Title: Metabolites identified across several tissues of the Burmese padauk tree, Pterocarpus macrocarpus

Pterocarpus macrocarpus is a tropical tree of the legume family (Fabaceae), prized for its timber. Extracts from several of its tissues were analysed by liquid chromatography with tandem mass spectrometry. The fragment spectra were pooled into a single reference set, and compounds were named by matching them to spectral libraries.

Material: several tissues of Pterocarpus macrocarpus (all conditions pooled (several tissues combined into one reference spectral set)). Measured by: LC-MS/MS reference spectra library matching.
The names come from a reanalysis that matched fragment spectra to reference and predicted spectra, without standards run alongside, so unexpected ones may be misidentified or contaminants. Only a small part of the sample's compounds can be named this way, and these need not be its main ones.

3-O-Methylquercetin; 4-Oxododecanedioic acid; 5'-Methylthioadenosine; Allantoic acid; Aspartic acid; Azelaic acid; Caftaric acid; Chicoric acid; Citric acid; Dehydroascorbic acid; Eucomic acid; FMN; Glutamic acid; Guanosine; Histidine; Hypaphorine; Jasmonic acid; Loliolide.
N-Acetylphenylalanine; N-Acetyltryptophan; N-Methyltyrosine; N6-Threonylcarbamoyladenosine; Nicotinamide; Nicotinamide riboside; Pantothenic acid; Phenylalanine; Piscidic acid; Pseudobaptigenin; Riboflavin; Sebacic acid; Tartaric acid; Thiamine; Tryptophan; Vestitol.

Isoflavonoid-derived compounds typical of legumes appear, including pseudobaptigenin and the isoflavan vestitol, alongside the hydroxybenzyl organic acids piscidic acid (a benzyltartaric acid) and eucomic acid (a benzylmalic acid) and the indole alkaloid hypaphorine, which also occur in other legumes. Most other names are common primary metabolites such as amino acids, B vitamins and nucleosides. Because the tissues were pooled, the list cannot show which compound comes from which part of the plant.